## lactb – Lactamase, beta, Danio rerio

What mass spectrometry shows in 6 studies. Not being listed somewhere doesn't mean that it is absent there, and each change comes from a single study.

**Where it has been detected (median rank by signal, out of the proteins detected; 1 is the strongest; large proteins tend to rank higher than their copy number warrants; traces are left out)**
- ventricle  #1600 of 5000 (1 study)
- atrium  #2100 of 5300 (1 study)
- sperm  #2000 of 4700 (1 study)
- embryo  #2600 of 7700 (1 study)
- liver  #2200 of 5200 (1 study)
- larva  #3700 of 6000 (1 study)
- larval trunk  #4400 of 6800 (1 study)